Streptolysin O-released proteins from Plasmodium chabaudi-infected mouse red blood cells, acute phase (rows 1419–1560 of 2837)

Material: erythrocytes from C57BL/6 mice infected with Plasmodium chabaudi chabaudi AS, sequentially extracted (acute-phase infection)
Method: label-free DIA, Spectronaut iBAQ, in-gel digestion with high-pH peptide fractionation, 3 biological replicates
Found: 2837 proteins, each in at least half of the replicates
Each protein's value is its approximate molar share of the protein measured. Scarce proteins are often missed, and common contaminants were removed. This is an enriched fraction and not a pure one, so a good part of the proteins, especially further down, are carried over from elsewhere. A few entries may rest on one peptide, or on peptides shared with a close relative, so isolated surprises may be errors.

{"Rank": 1419, "Gene": "Srp68", "Protein name": "Signal recognition particle subunit SRP68", "Matched species": "Mus musculus", "Abundance (ppm)": 14, "Annotated in": "cytoplasm and nucleus"}
{"Rank": 1420, "Gene": "Prkaa1", "Protein name": "5'-AMP-activated protein kinase catalytic subunit alpha-1", "Matched species": "Mus musculus", "Abundance (ppm)": 14, "Annotated in": "cytoplasm and nucleus"}
{"Rank": 1421, "Gene": "Tbc1d24", "Protein name": "TBC1 domain family member 24", "Matched species": "Mus musculus", "Abundance (ppm)": 14, "Annotated in": "cell membrane and cytoplasm"}
{"Rank": 1422, "Gene": "Anp32b", "Protein name": "Acidic leucine-rich nuclear phosphoprotein 32 family member B", "Matched species": "Mus musculus", "Abundance (ppm)": 14, "Annotated in": "nucleus"}
{"Rank": 1423, "Gene": "Htatip2", "Protein name": "Protein HTATIP2", "Matched species": "Mus musculus", "Abundance (ppm)": 14, "Annotated in": "cytoplasm"}
{"Rank": 1424, "Gene": "Pls1", "Protein name": "Plastin-1", "Matched species": "Mus musculus", "Abundance (ppm)": 14, "Annotated in": "cytoplasm and cell projection"}
{"Rank": 1425, "Gene": "PCHAS_1217100", "Protein name": "mRNA-capping enzyme subunit beta, putative", "Matched species": "Plasmodium chabaudi", "Abundance (ppm)": 14, "Annotated in": ""}
{"Rank": 1426, "Gene": "PCHAS_1123000", "Protein name": "SNF2 helicase, putative", "Matched species": "Plasmodium chabaudi", "Abundance (ppm)": 14, "Annotated in": ""}
{"Rank": 1427, "Gene": "PCHAS_1434500", "Protein name": "DNA-binding chaperone, putative", "Matched species": "Plasmodium chabaudi", "Abundance (ppm)": 14, "Annotated in": ""}
{"Rank": 1428, "Gene": "Bax", "Protein name": "Apoptosis regulator BAX", "Matched species": "Mus musculus", "Abundance (ppm)": 14, "Annotated in": "mitochondrion and cytoplasm"}
{"Rank": 1429, "Gene": "Sirt2", "Protein name": "NAD-dependent protein deacetylase sirtuin-2", "Matched species": "Mus musculus", "Abundance (ppm)": 14, "Annotated in": "nucleus and cytoplasm"}
{"Rank": 1430, "Gene": "Snx2", "Protein name": "Sorting nexin-2", "Matched species": "Mus musculus", "Abundance (ppm)": 14, "Annotated in": "early endosome membrane and cell projection"}
{"Rank": 1431, "Gene": "PCHAS_0900035", "Protein name": "fam-a protein", "Matched species": "Plasmodium chabaudi", "Abundance (ppm)": 14, "Annotated in": ""}
{"Rank": 1432, "Gene": "PCHAS_1209800", "Protein name": "dolichyl-phosphate-mannose--protein mannosyltransferase, putative", "Matched species": "Plasmodium chabaudi", "Abundance (ppm)": 14, "Annotated in": ""}
{"Rank": 1433, "Gene": "Clybl", "Protein name": "Citramalyl-CoA lyase, mitochondrial", "Matched species": "Mus musculus", "Abundance (ppm)": 14, "Annotated in": "mitochondrion"}
{"Rank": 1434, "Gene": "PCHAS_0517500", "Protein name": "pre-mRNA-splicing factor CEF1, putative", "Matched species": "Plasmodium chabaudi", "Abundance (ppm)": 14, "Annotated in": ""}
{"Rank": 1435, "Gene": "Wnk1", "Protein name": "Serine/threonine-protein kinase WNK1", "Matched species": "Mus musculus", "Abundance (ppm)": 14, "Annotated in": "cytoplasm and nucleus"}
{"Rank": 1436, "Gene": "Mmrn1", "Protein name": "Multimerin-1", "Matched species": "Mus musculus", "Abundance (ppm)": 14, "Annotated in": "secreted"}
{"Rank": 1437, "Gene": "PCHAS_0830000", "Protein name": "guanylate kinase, putative", "Matched species": "Plasmodium chabaudi", "Abundance (ppm)": 14, "Annotated in": ""}
{"Rank": 1438, "Gene": "Tbc1d17", "Protein name": "TBC1 domain family member 17", "Matched species": "Mus musculus", "Abundance (ppm)": 13, "Annotated in": "cytoplasmic vesicle and autophagosome"}
{"Rank": 1439, "Gene": "Asrgl1", "Protein name": "Isoaspartyl peptidase/L-asparaginase", "Matched species": "Mus musculus", "Abundance (ppm)": 13, "Annotated in": "cytoplasm"}
{"Rank": 1440, "Gene": "Gale", "Protein name": "UDP-glucose 4-epimerase", "Matched species": "Mus musculus", "Abundance (ppm)": 13, "Annotated in": ""}
{"Rank": 1441, "Gene": "Nadk2", "Protein name": "NAD kinase 2, mitochondrial", "Matched species": "Mus musculus", "Abundance (ppm)": 13, "Annotated in": "mitochondrion"}
{"Rank": 1442, "Gene": "PCHAS_1013000", "Protein name": "protein-L-isoaspartate(D-aspartate) O-methyltransferase, putative", "Matched species": "Plasmodium chabaudi", "Abundance (ppm)": 13, "Annotated in": ""}
{"Rank": 1443, "Gene": "Hyou1", "Protein name": "Hypoxia up-regulated protein 1", "Matched species": "Mus musculus", "Abundance (ppm)": 13, "Annotated in": "endoplasmic reticulum"}
{"Rank": 1444, "Gene": "PCHAS_0931400", "Protein name": "RNA (uracil-5-)methyltransferase, putative", "Matched species": "Plasmodium chabaudi", "Abundance (ppm)": 13, "Annotated in": ""}
{"Rank": 1445, "Gene": "Atl3", "Protein name": "Atlastin-3", "Matched species": "Mus musculus", "Abundance (ppm)": 13, "Annotated in": "endoplasmic reticulum"}
{"Rank": 1446, "Gene": "PCHAS_1119200", "Protein name": "cleavage stimulation factor subunit 1, putative", "Matched species": "Plasmodium chabaudi", "Abundance (ppm)": 13, "Annotated in": ""}
{"Rank": 1447, "Gene": "Glud1", "Protein name": "Glutamate dehydrogenase 1, mitochondrial", "Matched species": "Mus musculus", "Abundance (ppm)": 13, "Annotated in": "mitochondrion and endoplasmic reticulum"}
{"Rank": 1448, "Gene": "Cse1l", "Protein name": "Exportin-2", "Matched species": "Mus musculus", "Abundance (ppm)": 13, "Annotated in": "cytoplasm and nucleus"}
{"Rank": 1449, "Gene": "PCHAS_1223600", "Protein name": "conserved Plasmodium protein, unknown function", "Matched species": "Plasmodium chabaudi", "Abundance (ppm)": 13, "Annotated in": ""}
{"Rank": 1450, "Gene": "PCHAS_1212700", "Protein name": "conserved Plasmodium protein, unknown function", "Matched species": "Plasmodium chabaudi", "Abundance (ppm)": 13, "Annotated in": ""}
{"Rank": 1451, "Gene": "PCHAS_1330500", "Protein name": "fam-a protein", "Matched species": "Plasmodium chabaudi", "Abundance (ppm)": 13, "Annotated in": ""}
{"Rank": 1452, "Gene": "Bag6", "Protein name": "Large proline-rich protein BAG6", "Matched species": "Mus musculus", "Abundance (ppm)": 13, "Annotated in": "cytoplasm and cytosol"}
{"Rank": 1453, "Gene": "PCHAS_1220800", "Protein name": "ribonucleases P/MRP protein subunit POP1, putative", "Matched species": "Plasmodium chabaudi", "Abundance (ppm)": 13, "Annotated in": ""}
{"Rank": 1454, "Gene": "PCHAS_1128900", "Protein name": "conserved protein, unknown function", "Matched species": "Plasmodium chabaudi", "Abundance (ppm)": 13, "Annotated in": ""}
{"Rank": 1455, "Gene": "Idh1", "Protein name": "Isocitrate dehydrogenase [NADP] cytoplasmic", "Matched species": "Mus musculus", "Abundance (ppm)": 13, "Annotated in": "cytoplasm and cytosol"}
{"Rank": 1456, "Gene": "PCHAS_0702200", "Protein name": "fam-a protein", "Matched species": "Plasmodium chabaudi", "Abundance (ppm)": 13, "Annotated in": ""}
{"Rank": 1457, "Gene": "Pin1", "Protein name": "Peptidyl-prolyl cis-trans isomerase NIMA-interacting 1", "Matched species": "Mus musculus", "Abundance (ppm)": 13, "Annotated in": "nucleus and cytoplasm"}
{"Rank": 1458, "Gene": "Cpa4", "Protein name": "Carboxypeptidase A4", "Matched species": "Mus musculus", "Abundance (ppm)": 13, "Annotated in": "secreted"}
{"Rank": 1459, "Gene": "Ehbp1l1", "Protein name": "EH domain-binding protein 1-like protein 1", "Matched species": "Mus musculus", "Abundance (ppm)": 13, "Annotated in": "endosome and recycling endosome"}
{"Rank": 1460, "Gene": "Hnrnpd", "Protein name": "Heterogeneous nuclear ribonucleoprotein D0", "Matched species": "Mus musculus", "Abundance (ppm)": 13, "Annotated in": "nucleus and cytoplasm"}
{"Rank": 1461, "Gene": "Fat4", "Protein name": "Protocadherin Fat 4", "Matched species": "Mus musculus", "Abundance (ppm)": 13, "Annotated in": "membrane"}
{"Rank": 1462, "Gene": "Arf6", "Protein name": "ADP-ribosylation factor 6", "Matched species": "Mus musculus", "Abundance (ppm)": 13, "Annotated in": "cytoplasm and cytosol"}
{"Rank": 1463, "Gene": "Inpp5b", "Protein name": "Type II inositol 1,4,5-trisphosphate 5-phosphatase", "Matched species": "Mus musculus", "Abundance (ppm)": 13, "Annotated in": "cytoplasm and cytosol"}
{"Rank": 1464, "Gene": "PCHAS_0909200", "Protein name": "RNA transcription, translation and transport factor protein, putative", "Matched species": "Plasmodium chabaudi", "Abundance (ppm)": 13, "Annotated in": ""}
{"Rank": 1465, "Gene": "Adprh", "Protein name": "ADP-ribosylhydrolase ARH1", "Matched species": "Mus musculus", "Abundance (ppm)": 13, "Annotated in": ""}
{"Rank": 1466, "Gene": "PCHAS_0702000", "Protein name": "fam-a protein", "Matched species": "Plasmodium chabaudi", "Abundance (ppm)": 13, "Annotated in": ""}
{"Rank": 1467, "Gene": "Acot7", "Protein name": "Cytosolic acyl coenzyme A thioester hydrolase", "Matched species": "Mus musculus", "Abundance (ppm)": 13, "Annotated in": "cytoplasm and cytosol"}
{"Rank": 1468, "Gene": "Lcp1", "Protein name": "Plastin-2", "Matched species": "Mus musculus", "Abundance (ppm)": 13, "Annotated in": "cytoplasm and cytoskeleton"}
{"Rank": 1469, "Gene": "Hal", "Protein name": "Histidine ammonia-lyase", "Matched species": "Mus musculus", "Abundance (ppm)": 13, "Annotated in": ""}
{"Rank": 1470, "Gene": "PCHAS_0821900", "Protein name": "CRAL/TRIO domain-containing protein, putative", "Matched species": "Plasmodium chabaudi", "Abundance (ppm)": 13, "Annotated in": ""}
{"Rank": 1471, "Gene": "PCHAS_1240200", "Protein name": "zinc finger protein, putative", "Matched species": "Plasmodium chabaudi", "Abundance (ppm)": 13, "Annotated in": ""}
{"Rank": 1472, "Gene": "Ccdc43", "Protein name": "Coiled-coil domain-containing protein 43", "Matched species": "Mus musculus", "Abundance (ppm)": 13, "Annotated in": ""}
{"Rank": 1473, "Gene": "PCHAS_1416800", "Protein name": "pre-mRNA-processing factor 40, putative", "Matched species": "Plasmodium chabaudi", "Abundance (ppm)": 12, "Annotated in": ""}
{"Rank": 1474, "Gene": "Arg1", "Protein name": "Arginase-1", "Matched species": "Mus musculus", "Abundance (ppm)": 12, "Annotated in": "cytoplasm and cytoplasmic granule"}
{"Rank": 1475, "Gene": "PCHAS_0813700", "Protein name": "alkaline phosphatase, putative", "Matched species": "Plasmodium chabaudi", "Abundance (ppm)": 12, "Annotated in": ""}
{"Rank": 1476, "Gene": "PCHAS_0912300", "Protein name": "rhoptry neck protein 4, putative", "Matched species": "Plasmodium chabaudi", "Abundance (ppm)": 12, "Annotated in": ""}
{"Rank": 1477, "Gene": "Asap1", "Protein name": "Arf-GAP with SH3 domain, ANK repeat and PH domain-containing protein 1", "Matched species": "Mus musculus", "Abundance (ppm)": 12, "Annotated in": "cytoplasm and membrane"}
{"Rank": 1478, "Gene": "PCHAS_0110800", "Protein name": "lsm12, putative", "Matched species": "Plasmodium chabaudi", "Abundance (ppm)": 12, "Annotated in": ""}
{"Rank": 1479, "Gene": "Pip5k1a", "Protein name": "Phosphatidylinositol 4-phosphate 5-kinase type-1 alpha", "Matched species": "Mus musculus", "Abundance (ppm)": 12, "Annotated in": "cell membrane and cytoplasm"}
{"Rank": 1480, "Gene": "PCHAS_0806400", "Protein name": "CCR4 domain-containing protein 4, putative", "Matched species": "Plasmodium chabaudi", "Abundance (ppm)": 12, "Annotated in": ""}
{"Rank": 1481, "Gene": "Fam114a2", "Protein name": "Protein FAM114A2", "Matched species": "Mus musculus", "Abundance (ppm)": 12, "Annotated in": ""}
{"Rank": 1482, "Gene": "Vps36", "Protein name": "Vacuolar protein-sorting-associated protein 36", "Matched species": "Mus musculus", "Abundance (ppm)": 12, "Annotated in": "cytoplasm and endosome"}
{"Rank": 1483, "Gene": "Atg3", "Protein name": "Ubiquitin-like-conjugating enzyme ATG3", "Matched species": "Mus musculus", "Abundance (ppm)": 12, "Annotated in": "cytoplasm"}
{"Rank": 1484, "Gene": "Ecpas", "Protein name": "Proteasome adapter and scaffold protein ECM29", "Matched species": "Mus musculus", "Abundance (ppm)": 12, "Annotated in": "endoplasmic reticulum and endosome"}
{"Rank": 1485, "Gene": "PCHAS_0208900", "Protein name": "conserved Plasmodium protein, unknown function", "Matched species": "Plasmodium chabaudi", "Abundance (ppm)": 12, "Annotated in": ""}
{"Rank": 1486, "Gene": "PCHAS_1107100", "Protein name": "conserved protein, unknown function", "Matched species": "Plasmodium chabaudi", "Abundance (ppm)": 12, "Annotated in": ""}
{"Rank": 1487, "Gene": "PCHAS_1235800", "Protein name": "single-stranded DNA-binding protein, putative", "Matched species": "Plasmodium chabaudi", "Abundance (ppm)": 12, "Annotated in": ""}
{"Rank": 1488, "Gene": "PCHAS_0715700", "Protein name": "conserved Plasmodium protein, unknown function", "Matched species": "Plasmodium chabaudi", "Abundance (ppm)": 12, "Annotated in": ""}
{"Rank": 1489, "Gene": "PCHAS_0724800", "Protein name": "lysine decarboxylase-like protein, putative", "Matched species": "Plasmodium chabaudi", "Abundance (ppm)": 12, "Annotated in": ""}
{"Rank": 1490, "Gene": "PCHAS_1419600", "Protein name": "tRNA (guanine(26)-N(2))-dimethyltransferase, putative", "Matched species": "Plasmodium chabaudi", "Abundance (ppm)": 12, "Annotated in": ""}
{"Rank": 1491, "Gene": "Emc8", "Protein name": "ER membrane protein complex subunit 8", "Matched species": "Mus musculus", "Abundance (ppm)": 12, "Annotated in": "endoplasmic reticulum"}
{"Rank": 1492, "Gene": "PCHAS_1465900", "Protein name": "transcription initiation factor IIA subunit 2, putative", "Matched species": "Plasmodium chabaudi", "Abundance (ppm)": 12, "Annotated in": ""}
{"Rank": 1493, "Gene": "PCHAS_0311900", "Protein name": "arginyl-tRNA--protein transferase, putative", "Matched species": "Plasmodium chabaudi", "Abundance (ppm)": 12, "Annotated in": ""}
{"Rank": 1494, "Gene": "PCHAS_0310200", "Protein name": "ras-related protein Rab-5A, putative", "Matched species": "Plasmodium chabaudi", "Abundance (ppm)": 12, "Annotated in": ""}
{"Rank": 1495, "Gene": "PCHAS_1246700", "Protein name": "Plasmodium exported protein, unknown function", "Matched species": "Plasmodium chabaudi", "Abundance (ppm)": 12, "Annotated in": ""}
{"Rank": 1496, "Gene": "Prkag1", "Protein name": "5'-AMP-activated protein kinase subunit gamma-1", "Matched species": "Mus musculus", "Abundance (ppm)": 12, "Annotated in": ""}
{"Rank": 1497, "Gene": "Copb2", "Protein name": "Coatomer subunit beta'", "Matched species": "Mus musculus", "Abundance (ppm)": 12, "Annotated in": "cytoplasm and cytosol"}
{"Rank": 1498, "Gene": "Csnk2b", "Protein name": "Casein kinase II subunit beta", "Matched species": "Mus musculus", "Abundance (ppm)": 12, "Annotated in": "nucleus"}
{"Rank": 1499, "Gene": "Ptpn6", "Protein name": "Tyrosine-protein phosphatase non-receptor type 6", "Matched species": "Mus musculus", "Abundance (ppm)": 12, "Annotated in": "cytoplasm and nucleus"}
{"Rank": 1500, "Gene": "PCHAS_1304900", "Protein name": "splicing factor 3A subunit 1, putative", "Matched species": "Plasmodium chabaudi", "Abundance (ppm)": 12, "Annotated in": ""}
{"Rank": 1501, "Gene": "PCHAS_1426400", "Protein name": "protein KIC7, putative", "Matched species": "Plasmodium chabaudi", "Abundance (ppm)": 12, "Annotated in": ""}
{"Rank": 1502, "Gene": "Xpo4", "Protein name": "Exportin-4", "Matched species": "Mus musculus", "Abundance (ppm)": 12, "Annotated in": "cytoplasm and nucleus"}
{"Rank": 1503, "Gene": "Nhlrc2", "Protein name": "NHL repeat-containing protein 2", "Matched species": "Mus musculus", "Abundance (ppm)": 12, "Annotated in": "cytoplasm and cytosol"}
{"Rank": 1504, "Gene": "PCHAS_1352000", "Protein name": "DNA-(apurinic or apyrimidinic site) lyase 1, putative", "Matched species": "Plasmodium chabaudi", "Abundance (ppm)": 12, "Annotated in": ""}
{"Rank": 1505, "Gene": "Gucy1b1", "Protein name": "Guanylate cyclase soluble subunit beta-1", "Matched species": "Mus musculus", "Abundance (ppm)": 12, "Annotated in": "cytoplasm"}
{"Rank": 1506, "Gene": "Psmb8", "Protein name": "Proteasome subunit beta type-8", "Matched species": "Mus musculus", "Abundance (ppm)": 12, "Annotated in": "cytoplasm and nucleus"}
{"Rank": 1507, "Gene": "PCHAS_1467200", "Protein name": "fam-c protein", "Matched species": "Plasmodium chabaudi", "Abundance (ppm)": 12, "Annotated in": ""}
{"Rank": 1508, "Gene": "PCHAS_0510300", "Protein name": "conserved Plasmodium protein, unknown function", "Matched species": "Plasmodium chabaudi", "Abundance (ppm)": 11, "Annotated in": ""}
{"Rank": 1509, "Gene": "PCHAS_1361900", "Protein name": "zinc finger protein, putative", "Matched species": "Plasmodium chabaudi", "Abundance (ppm)": 11, "Annotated in": ""}
{"Rank": 1510, "Gene": "Eif2b4", "Protein name": "Translation initiation factor eIF2B subunit delta", "Matched species": "Mus musculus", "Abundance (ppm)": 11, "Annotated in": "cytoplasm and cytosol"}
{"Rank": 1511, "Gene": "Fau", "Protein name": "Ubiquitin-like FUBI-ribosomal protein eS30 fusion protein", "Matched species": "Mus musculus", "Abundance (ppm)": 11, "Annotated in": "nucleus and cytoplasm"}
{"Rank": 1512, "Gene": "Vim", "Protein name": "Vimentin", "Matched species": "Mus musculus", "Abundance (ppm)": 11, "Annotated in": "cytoplasm and cytoskeleton"}
{"Rank": 1513, "Gene": "Abca3", "Protein name": "Phospholipid-transporting ATPase ABCA3", "Matched species": "Mus musculus", "Abundance (ppm)": 11, "Annotated in": "endosome and multivesicular body membrane"}
{"Rank": 1514, "Gene": "Rbm8a", "Protein name": "RNA-binding protein 8A", "Matched species": "Mus musculus", "Abundance (ppm)": 11, "Annotated in": "nucleus and cytoplasm"}
{"Rank": 1515, "Gene": "PCHAS_1401500", "Protein name": "fam-a protein", "Matched species": "Plasmodium chabaudi", "Abundance (ppm)": 11, "Annotated in": ""}
{"Rank": 1516, "Gene": "Crk", "Protein name": "Adapter molecule crk", "Matched species": "Mus musculus", "Abundance (ppm)": 11, "Annotated in": "cytoplasm and cell membrane"}
{"Rank": 1517, "Gene": "PCHAS_0417700", "Protein name": "ubiquitin specific protease, putative", "Matched species": "Plasmodium chabaudi", "Abundance (ppm)": 11, "Annotated in": ""}
{"Rank": 1518, "Gene": "Cldn13", "Protein name": "Claudin-13", "Matched species": "Mus musculus", "Abundance (ppm)": 11, "Annotated in": "cell junction and tight junction"}
{"Rank": 1519, "Gene": "Scrn2", "Protein name": "Secernin-2", "Matched species": "Mus musculus", "Abundance (ppm)": 11, "Annotated in": ""}
{"Rank": 1520, "Gene": "Rtcb", "Protein name": "RNA-splicing ligase RtcB homolog", "Matched species": "Mus musculus", "Abundance (ppm)": 11, "Annotated in": "nucleus and cytoplasm"}
{"Rank": 1521, "Gene": "PCHAS_1325700", "Protein name": "exonuclease V, mitochondrial, putative", "Matched species": "Plasmodium chabaudi", "Abundance (ppm)": 11, "Annotated in": ""}
{"Rank": 1522, "Gene": "PCHAS_1033900", "Protein name": "conserved protein, unknown function", "Matched species": "Plasmodium chabaudi", "Abundance (ppm)": 11, "Annotated in": ""}
{"Rank": 1523, "Gene": "PCHAS_1400500", "Protein name": "haloacid dehalogenase-like hydrolase, putative", "Matched species": "Plasmodium chabaudi", "Abundance (ppm)": 11, "Annotated in": ""}
{"Rank": 1524, "Gene": "Pafah1b3", "Protein name": "Platelet-activating factor acetylhydrolase IB subunit alpha1", "Matched species": "Mus musculus", "Abundance (ppm)": 11, "Annotated in": "cytoplasm"}
{"Rank": 1525, "Gene": "Smc4", "Protein name": "Structural maintenance of chromosomes protein 4", "Matched species": "Mus musculus", "Abundance (ppm)": 11, "Annotated in": "nucleus and cytoplasm"}
{"Rank": 1526, "Gene": "Prps2", "Protein name": "Ribose-phosphate pyrophosphokinase 2", "Matched species": "Mus musculus", "Abundance (ppm)": 11, "Annotated in": ""}
{"Rank": 1527, "Gene": "Slc25a51", "Protein name": "Mitochondrial nicotinamide adenine dinucleotide transporter SLC25A51", "Matched species": "Mus musculus", "Abundance (ppm)": 11, "Annotated in": "mitochondrion"}
{"Rank": 1528, "Gene": "PCHAS_1206600", "Protein name": "AP2 domain transcription factor AP2-I, putative", "Matched species": "Plasmodium chabaudi", "Abundance (ppm)": 11, "Annotated in": ""}
{"Rank": 1529, "Gene": "PCHAS_1233900", "Protein name": "ATP-dependent RNA helicase DDX23, putative", "Matched species": "Plasmodium chabaudi", "Abundance (ppm)": 11, "Annotated in": ""}
{"Rank": 1530, "Gene": "Itih4", "Protein name": "Inter alpha-trypsin inhibitor, heavy chain 4", "Matched species": "Mus musculus", "Abundance (ppm)": 11, "Annotated in": "secreted"}
{"Rank": 1531, "Gene": "Lgalsl", "Protein name": "Galectin-related protein", "Matched species": "Mus musculus", "Abundance (ppm)": 11, "Annotated in": ""}
{"Rank": 1532, "Gene": "Ctsb", "Protein name": "Cathepsin B", "Matched species": "Mus musculus", "Abundance (ppm)": 11, "Annotated in": "lysosome and melanosome"}
{"Rank": 1533, "Gene": "PCHAS_1235200", "Protein name": "EELM2 domain-containing protein, putative", "Matched species": "Plasmodium chabaudi", "Abundance (ppm)": 11, "Annotated in": ""}
{"Rank": 1534, "Gene": "Kyat1", "Protein name": "Kynurenine--oxoglutarate transaminase 1", "Matched species": "Mus musculus", "Abundance (ppm)": 11, "Annotated in": "cytoplasm and cytosol"}
{"Rank": 1535, "Gene": "PCHAS_0706300", "Protein name": "ATP-dependent (S)-NAD(P)H-hydrate dehydratase, putative", "Matched species": "Plasmodium chabaudi", "Abundance (ppm)": 11, "Annotated in": ""}
{"Rank": 1536, "Gene": "Mrpl37", "Protein name": "Large ribosomal subunit protein mL37", "Matched species": "Mus musculus", "Abundance (ppm)": 11, "Annotated in": "mitochondrion"}
{"Rank": 1537, "Gene": "Hnrnpab", "Protein name": "Heterogeneous nuclear ribonucleoprotein A/B", "Matched species": "Mus musculus", "Abundance (ppm)": 11, "Annotated in": "nucleus and cytoplasm"}
{"Rank": 1538, "Gene": "Creg1", "Protein name": "Protein CREG1", "Matched species": "Mus musculus", "Abundance (ppm)": 11, "Annotated in": "secreted"}
{"Rank": 1539, "Gene": "PCHAS_1454800", "Protein name": "conserved Plasmodium protein, unknown function", "Matched species": "Plasmodium chabaudi", "Abundance (ppm)": 11, "Annotated in": ""}
{"Rank": 1540, "Gene": "Prmt1", "Protein name": "Protein arginine N-methyltransferase 1", "Matched species": "Mus musculus", "Abundance (ppm)": 11, "Annotated in": "nucleus and nucleoplasm"}
{"Rank": 1541, "Gene": "Snf8", "Protein name": "Vacuolar-sorting protein SNF8", "Matched species": "Mus musculus", "Abundance (ppm)": 11, "Annotated in": "cytoplasm and endosome membrane"}
{"Rank": 1542, "Gene": "Suox", "Protein name": "Sulfite oxidase, mitochondrial", "Matched species": "Mus musculus", "Abundance (ppm)": 11, "Annotated in": "mitochondrion"}
{"Rank": 1543, "Gene": "Dcaf8", "Protein name": "DDB1- and CUL4-associated factor 8", "Matched species": "Mus musculus", "Abundance (ppm)": 10, "Annotated in": "nucleus and cytoplasm"}
{"Rank": 1544, "Gene": "Ppih", "Protein name": "Peptidyl-prolyl cis-trans isomerase H", "Matched species": "Mus musculus", "Abundance (ppm)": 10, "Annotated in": "nucleus and cytoplasm"}
{"Rank": 1545, "Gene": "PCHAS_0721200", "Protein name": "DNA helicase, putative", "Matched species": "Plasmodium chabaudi", "Abundance (ppm)": 10, "Annotated in": ""}
{"Rank": 1546, "Gene": "Paox", "Protein name": "Peroxisomal N(1)-acetyl-spermine/spermidine oxidase", "Matched species": "Mus musculus", "Abundance (ppm)": 10, "Annotated in": "peroxisome and cytoplasm"}
{"Rank": 1547, "Gene": "Apoa4", "Protein name": "Apolipoprotein A-IV", "Matched species": "Mus musculus", "Abundance (ppm)": 10, "Annotated in": "secreted"}
{"Rank": 1548, "Gene": "Gid8", "Protein name": "Glucose-induced degradation protein 8 homolog", "Matched species": "Mus musculus", "Abundance (ppm)": 10, "Annotated in": "cytoplasm and nucleus"}
{"Rank": 1549, "Gene": "PCHAS_1422100", "Protein name": "conserved Plasmodium protein, unknown function", "Matched species": "Plasmodium chabaudi", "Abundance (ppm)": 10, "Annotated in": ""}
{"Rank": 1550, "Gene": "Ipo4", "Protein name": "Importin-4", "Matched species": "Mus musculus", "Abundance (ppm)": 10, "Annotated in": "cytoplasm and nucleus"}
{"Rank": 1551, "Gene": "PCHAS_1443600", "Protein name": "ataxin-3, putative", "Matched species": "Plasmodium chabaudi", "Abundance (ppm)": 10, "Annotated in": ""}
{"Rank": 1552, "Gene": "PCHAS_1467100", "Protein name": "rhoptry neck protein 3, putative", "Matched species": "Plasmodium chabaudi", "Abundance (ppm)": 10, "Annotated in": ""}
{"Rank": 1553, "Gene": "Synj1", "Protein name": "Synaptojanin-1", "Matched species": "Mus musculus", "Abundance (ppm)": 10, "Annotated in": "cytoplasm and perinuclear region"}
{"Rank": 1554, "Gene": "Src", "Protein name": "Proto-oncogene tyrosine-protein kinase Src", "Matched species": "Mus musculus", "Abundance (ppm)": 10, "Annotated in": "cell membrane and mitochondrion"}
{"Rank": 1555, "Gene": "Dhrs4", "Protein name": "Dehydrogenase/reductase SDR family member 4", "Matched species": "Mus musculus", "Abundance (ppm)": 10, "Annotated in": "peroxisome"}
{"Rank": 1556, "Gene": "Hnrnpa2b1", "Protein name": "Heterogeneous nuclear ribonucleoproteins A2/B1", "Matched species": "Mus musculus", "Abundance (ppm)": 10, "Annotated in": "nucleus and nucleoplasm"}
{"Rank": 1557, "Gene": "PCHAS_0200001", "Protein name": "fam-a protein", "Matched species": "Plasmodium chabaudi", "Abundance (ppm)": 10, "Annotated in": ""}
{"Rank": 1558, "Gene": "PCHAS_1346100", "Protein name": "RNA-binding protein, putative", "Matched species": "Plasmodium chabaudi", "Abundance (ppm)": 10, "Annotated in": ""}
{"Rank": 1559, "Gene": "PCHAS_0500900", "Protein name": "erythrocyte membrane associated protein 1, putative", "Matched species": "Plasmodium chabaudi", "Abundance (ppm)": 10, "Annotated in": ""}
{"Rank": 1560, "Gene": "Czib", "Protein name": "CXXC motif containing zinc binding protein", "Matched species": "Mus musculus", "Abundance (ppm)": 10, "Annotated in": ""}